PPM1B – Protein phosphatase 1B, Homo sapiens (entries 1 to 228 of 686)

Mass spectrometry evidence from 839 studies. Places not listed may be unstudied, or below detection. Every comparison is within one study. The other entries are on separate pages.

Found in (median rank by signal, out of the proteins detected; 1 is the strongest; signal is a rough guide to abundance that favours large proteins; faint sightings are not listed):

CHME3 cells  #190 of 3800 (1 study)
mammary xenograft tumor (Homo sapiens with Mus musculus)  #680 of 8100 (1 study)
HMy2.C1R cells  #800 of 7700 (1 study)
renal proximal tubular epithelial cells (Homo sapiens with BK polyomavirus)  #930 of 7500 (1 study)
renal proximal tubular epithelial cells  #960 of 7500 (1 study)
NCI-H660 cells  #1200 of 9500 (1 study)
blood neutrophils  #800 of 3800 (9 studies, middle half 700 to 1200)
LOUCY cells  #810 of 3600 (1 study)
U1 cells (Homo sapiens with Human immunodeficiency virus 1)  #1100 of 6400 (1 study)
metastatic pancreatic ductal adenocarcinoma tumor  #1100 of 7000 (1 study)
umbilical cord blood  #650 of 2200 (1 study)
iPSC-derived neuronal cells  #1300 of 7600 (1 study)
neutrophils  #850 of 3100 (4 studies, 800 to 1100)
naive pluripotent stem cells  #1000 of 4300 (1 study)
skeletal muscle fibers  #840 of 2700 (2 studies, 330 to 1300)
H9 embryonic stem cells  #1100 of 4600 (1 study)
2-cell embryo  #1300 of 6100 (1 study)
B cells  #1200 of 4900 (2 studies, 640 to 1700)
trophoblast stem cells  #1200 of 5200 (2 studies, 1100 to 1300)
IGROV1 cells  #1200 of 5200 (1 study)
cultured adipocytes  #1400 of 6000 (1 study)
choroid plexus organoids  #1400 of 6300 (1 study)
induced pluripotent stem cells  #1500 of 7200 (19 studies, middle half 1200 to 1600)
AGS cells  #1300 of 5300 (3 studies, 1100 to 2200)
bone marrow stromal cells  #720 of 1600 (1 study)
iPSC-derived neural cells  #1700 of 8300 (1 study)
bronchoalveolar lavage fluid  #1100 of 3200 (2 studies, 970 to 1100)
telencephalic organoids  #1400 of 5900 (1 study)
NALM-6 cells  #1700 of 8100 (1 study)
embryo  #650 of 1200 (1 study)
medulloblastoma tumor  #1700 of 8300 (1 study)
LX-2 cells  #1600 of 7300 (2 studies, 1400 to 1800)
embryonic stem cells  #1600 of 7100 (6 studies, 1200 to 2100)
germinal vesicle oocytes  #1500 of 6000 (1 study)
ChiPS4 cells  #1200 of 3900 (1 study)
tumor  #1600 of 6200 (1 study)
soleus muscle  #1400 of 4700 (2 studies, 1300 to 1400)
pancreatic neuroendocrine neoplasm  #1700 of 7000 (1 study)
blastocyst  #1500 of 5800 (1 study)
iPSC-derived retinal pigment epithelium  #1800 of 7600 (1 study)
VL-17A cells  #1600 of 6100 (1 study)
urothelial cells (Homo sapiens with BK polyomavirus)  #1800 of 7500 (1 study)
QBI-293 cells  #1700 of 7000 (1 study)
cerebral organoids  #1700 of 6500 (6 studies, 880 to 2100)
double-positive cells  #1600 of 5800 (1 study)
SUIT-2 cells  #1000 of 2500 (1 study)
SEM cells  #1900 of 8100 (1 study)
SH-SY5Y cells  #1800 of 7500 (13 studies, middle half 1500 to 2200)
iPSC-derived cortical neurons  #1600 of 5500 (2 studies, 870 to 2300)
prefrontal cortex  #2000 of 8500 (1 study)
2102Ep cells  #1200 of 3200 (1 study)
naive T cells  #1600 of 5400 (1 study)
glioma stem cells  #2000 of 8500 (2 studies, 1900 to 2100)
A549 cells (Homo sapiens with Simian adenovirus Y25 with Severe acute respiratory syndrome coronavirus 2)  #1700 of 6400 (1 study)
stem cell-derived cerebral organoids  #1600 of 5600 (1 study)
cortical organoids  #1500 of 4900 (4 studies, 1200 to 3300)
neurons  #1600 of 5800 (1 study)
visceral adipose tissue  #1000 of 2300 (1 study)
memory T cells  #1600 of 5500 (1 study)
medulloblastoma  #1900 of 7700 (2 studies, 1700 to 2200)
urothelial cells  #1900 of 7500 (1 study)
iPSC-derived dopaminergic neurons  #2100 of 8800 (1 study)
NCI-H1568 cells  #1900 of 7200 (1 study)
colorectal cancer organoids  #1800 of 6200 (3 studies, 1500 to 2000)
skeletal muscle  #1200 of 3100 (8 studies, middle half 930 to 1500)
GP2d cells  #1800 of 6200 (1 study)
induced neurons  #1900 of 6700 (4 studies, 1200 to 2600)
tear fluid  #1300 of 3100 (4 studies, 1200 to 1300)
HCCLM3 cells  #1800 of 5800 (1 study)
adipocytes  #1400 of 3700 (2 studies, 860 to 2000)
maternal-fetal contact region  #810 of 1200 (1 study)
pancreatic duct-like organoids  #1700 of 5200 (2 studies, 1500 to 1800)
midbrain organoids  #1800 of 6300 (1 study)
iPSC-derived cardiomyocyte differentiation culture  #1500 of 4400 (1 study)
U937 cells  #1800 of 6100 (4 studies, 1100 to 2600)
cerebellum  #1400 of 3500 (4 studies, 1300 to 1800)
iPSC-derived neurons  #2000 of 6800 (6 studies, 1000 to 2800)
stem cell-derived islets  #1600 of 4700 (1 study)
blood platelets  #1200 of 2600 (2 studies, 1100 to 1300)
thoracic aorta  #2000 of 6800 (1 study)
peripheral blood mononuclear cells  #1900 of 6300 (3 studies, 1600 to 2200)
pluripotent stem cells  #1800 of 5600 (1 study)
mature monocyte-derived dendritic cells (Homo sapiens with human herpesvirus 1)  #1500 of 3800 (1 study)
MAST109 cells  #2300 of 8700 (1 study)
Hs 578T cells  #1800 of 5500 (1 study)
peripheral blood leukocytes  #1600 of 4100 (1 study)
ACHN cells  #1400 of 3400 (1 study)
embryoid bodies  #2100 of 7200 (1 study)
monocyte-derived mature dendritic cells (Homo sapiens with Human alphaherpesvirus 1)  #1500 of 3900 (1 study)
differentiated neural progenitor cells  #1900 of 5900 (1 study)
retinal pigment epithelium  #2100 of 7100 (1 study)
CCRF-CEM cells  #1500 of 3600 (1 study)
pleura  #1800 of 5500 (1 study)
A549 cells  #2000 of 6700 (22 studies, middle half 1800 to 2600)
thymus  #1400 of 3100 (1 study)
iPS cells  #1600 of 3800 (4 studies, 1200 to 2200)
SK-N-SH cells (Homo sapiens with West Nile virus)  #1400 of 3200 (1 study)
hippocampal graft (Homo sapiens with Mus musculus)  #2200 of 7600 (1 study)
hTERT RPE-1 cells  #2200 of 7800 (2 studies, 2200 to 2300)
Caco-2 cells  #1700 of 4500 (5 studies, 1400 to 2500)
iPSC-derived microglia  #2000 of 6500 (3 studies, 1800 to 2100)
B-ALL cells  #1100 of 1800 (1 study)
PEER cells  #1500 of 3400 (1 study)
OVCAR-8 cells  #2000 of 6000 (3 studies, 1500 to 3900)
osteosarcoma cells  #2200 of 7100 (1 study)
HSB-2 cells  #1500 of 3300 (1 study)
RMG-1 cells  #1300 of 2500 (1 study)
CD8+ T cells  #1300 of 2600 (1 study)
Ishikawa cells  #1900 of 5400 (2 studies, 1600 to 2200)
EGI-1 cells  #2000 of 5800 (1 study)
U2OS cells  #2100 of 6600 (13 studies, middle half 1900 to 2600)
microglia  #2200 of 7200 (1 study)
monocyte-derived macrophages  #2000 of 5700 (4 studies, 1900 to 2700)
H1299 cells  #2200 of 7300 (3 studies, 2100 to 2700)
JeKo-1 cells  #1900 of 5500 (1 study)
iPSC-derived midbrain dopaminergic neurons  #2100 of 6800 (2 studies, 1900 to 2400)
lung  #2200 of 7300 (2 studies, 2100 to 2300)
A673 cells  #2000 of 5900 (2 studies, 1300 to 2800)
COR-L24 cells  #2400 of 8500 (1 study)
SNU-C5 cells (Homo sapiens with Escherichia coli)  #2500 of 9100 (1 study)
femoral artery  #1600 of 3600 (1 study)
CD4+ T cells  #1900 of 5300 (2 studies, 1200 to 2600)
HK-2 cells (Homo sapiens with Severe acute respiratory syndrome coronavirus 2)  #1700 of 4300 (1 study)
placenta barrier model  #2200 of 7000 (1 study)
SNU-C5 cells  #2400 of 8000 (1 study)
kidney tubular epithelial cells  #2600 of 9200 (1 study)
mature monocyte-derived dendritic cells  #1700 of 3800 (1 study)
trophectoderm-like cells  #2500 of 8600 (1 study)
breast tumor  #1900 of 4700 (4 studies, 980 to 2700)
giant cell tumor of bone cells  #2300 of 7000 (1 study)
KARPAS-45 cells  #1600 of 3400 (1 study)
SK-N-SH cells  #1600 of 3300 (1 study)
Calu-3 cells (Homo sapiens with Severe acute respiratory syndrome coronavirus 2)  #2300 of 7400 (4 studies, 1400 to 2800)
D283 Med cells  #2700 of 9600 (1 study)
luminal progenitor cells  #2100 of 5800 (1 study)
MD55A3 cells  #2400 of 7700 (1 study)
cerebral cortex  #2000 of 5500 (4 studies, 1200 to 2500)
Caco-2 cells (Homo sapiens with Severe acute respiratory syndrome coronavirus 2)  #2000 of 5100 (4 studies, 1700 to 2200)
SK-N-SH cells (Homo sapiens with Japanese encephalitis virus)  #1600 of 3200 (1 study)
tonsil  #1900 of 5000 (1 study)
brainstem  #1700 of 4000 (1 study)
KCNR cells  #2600 of 8700 (1 study)
RC-K8 cells  #2400 of 7800 (1 study)
monocytes  #1500 of 3000 (3 studies, 1300 to 2000)
leukemic stem/progenitor cells  #2500 of 7800 (1 study)
stem cell-derived cardiomyocyte aggregates  #1700 of 4000 (1 study)
monocyte-derived mature dendritic cells  #1700 of 3900 (1 study)
brain organoids (Homo sapiens with Oropouche virus)  #2000 of 5200 (1 study)
osteoblasts  #2400 of 7100 (1 study)
K562 cells  #2300 of 6900 (19 studies, middle half 1900 to 2700)
synovial membrane  #2300 of 7000 (1 study)
low-grade serous ovarian carcinoma cell lines  #2100 of 5500 (1 study)
LS180 cells  #2900 of 11000 (1 study)
ERα-CALUX cells  #1900 of 4700 (1 study)
white matter  #1700 of 3600 (3 studies, 1700 to 2100)
low-density neutrophils  #1600 of 3200 (1 study)
BeWo b30 cells  #1800 of 4000 (1 study)
Calu-3 cells  #2500 of 7400 (2 studies, 2000 to 2900)
DU145 cells  #2200 of 6200 (2 studies, 1900 to 2600)
frontal lobe  #1600 of 3000 (1 study)
TT cells  #2600 of 8100 (1 study)
brain  #2000 of 4900 (4 studies, 1500 to 3100)
conventional CD4+ T cells  #1600 of 3000 (1 study)
prostate cancer organoids  #2400 of 7100 (1 study)
sperm  #2000 of 5000 (4 studies, 1600 to 2600)
platelets  #1700 of 3500 (4 studies, 1200 to 2700)
SW1463 cells  #2700 of 8600 (1 study)
HL-60 cells  #2200 of 5700 (3 studies, 1100 to 3400)
Panc-1 cells  #2400 of 6600 (5 studies, 540 to 3200)
BE(2)-C cells  #2100 of 5400 (2 studies, 1600 to 2700)
ovarian tumor  #2500 of 7300 (3 studies, 2200 to 3100)
cancer cell lines  #2400 of 6900 (2 studies, 1700 to 3200)
A549 cells (Homo sapiens with Influenza A virus)  #2500 of 7100 (4 studies, 1500 to 3300)
SUP-T1 cells  #1600 of 3100 (1 study)
substantia nigra  #2100 of 5000 (2 studies, 2000 to 2100)
patient-derived tumoroids  #2400 of 6600 (1 study)
skin  #1800 of 3900 (2 studies, 1500 to 2100)
ALL-SIL cells  #1700 of 3300 (1 study)
RPTEC/TERT1 cells  #1900 of 4000 (1 study)
lymphoma cell lines  #2800 of 9100 (1 study)
SaOS-2 cells  #2500 of 7000 (1 study)
HMC3 cells  #2700 of 8200 (1 study)
neuroblastoma cells  #1400 of 2300 (2 studies, 350 to 2500)
glioblastoma cells  #2500 of 7200 (3 studies, 2500 to 3200)
regulatory T cells  #1600 of 3100 (1 study)
T cells  #1900 of 4200 (4 studies, 1300 to 2400)
HPAC cells  #2300 of 6100 (1 study)
brainstem organoids  #1600 of 3000 (1 study)
mobilized peripheral blood CD34+ cells  #2700 of 8300 (1 study)
VCaP cells  #2400 of 6300 (2 studies, 2100 to 2600)
cholangiocytes  #2600 of 7500 (1 study)
MDA-MB-468 cells  #2400 of 6200 (4 studies, 2100 to 3300)
jejunal enteroids  #2500 of 6700 (1 study)
head and neck squamous cell carcinoma tumor  #2900 of 9200 (1 study)
subcutaneous adipose tissue  #1900 of 3900 (3 studies, 960 to 2000)
KGN cells  #2000 of 4600 (2 studies, 1500 to 2600)
HK-2 cells  #2100 of 4600 (2 studies, 1200 to 2900)
THP-1 macrophages  #2200 of 5200 (6 studies, 960 to 3100)
GAMG cells  #2600 of 7000 (2 studies, 1600 to 3500)
CD4+CCR6+ T cells  #2200 of 5000 (1 study)
SK-OV-3 cells  #2100 of 4800 (3 studies, 1000 to 2500)
Merkel cell carcinoma xenograft tumor (Homo sapiens with Mus musculus)  #3200 of 11000 (1 study)
NB4 cells  #2200 of 4900 (2 studies, 1700 to 2700)
AML cells  #2300 of 5700 (2 studies, 1800 to 2900)
vertebra  #2300 of 5700 (1 study)
CA1 region of hippocampus  #2300 of 5300 (1 study)
THP-1 cells  #2400 of 5900 (12 studies, middle half 1400 to 3000)
iPSC-derived cardiomyocytes  #2500 of 6200 (5 studies, 1300 to 3800)
Huh7 cells  #2700 of 7600 (7 studies, 2100 to 3800)
SW480 cells  #2700 of 7400 (6 studies, 1500 to 3100)
iPSC-derived macrophages  #2300 of 5300 (3 studies, 1600 to 2400)
A549-ACE2 cells (Homo sapiens with Severe acute respiratory syndrome coronavirus 2)  #2400 of 5700 (3 studies, 2200 to 2600)
SK-N-BE(2)-C cells  #2200 of 4700 (1 study)
cancer-associated fibroblasts  #2600 of 6700 (2 studies, 1500 to 3600)
SK-MEL-28 cells  #3300 of 11000 (1 study)
MNT-1 cells  #2400 of 5800 (2 studies, 2100 to 2700)
testis  #2400 of 5700 (1 study)
SKOV3-IP1 cells  #2500 of 6300 (1 study)
KMS-34 cells  #2200 of 4700 (1 study)
KURAMOCHI cells  #2300 of 5100 (1 study)
MCF-7 cells  #2500 of 6200 (22 studies, middle half 2200 to 3000)
skin tumor  #2600 of 6500 (1 study)
HAP1 cells  #2700 of 7100 (9 studies, middle half 2500 to 3400)
colon  #2100 of 4400 (3 studies, 1400 to 2300)
pancreatic islets  #2400 of 5800 (2 studies, 1700 to 3200)
kidney tubulointerstitium  #2600 of 6800 (1 study)
neural stem cells  #2900 of 8400 (2 studies, 2700 to 3200)
MM.1S cells  #2400 of 5400 (7 studies, 1900 to 3300)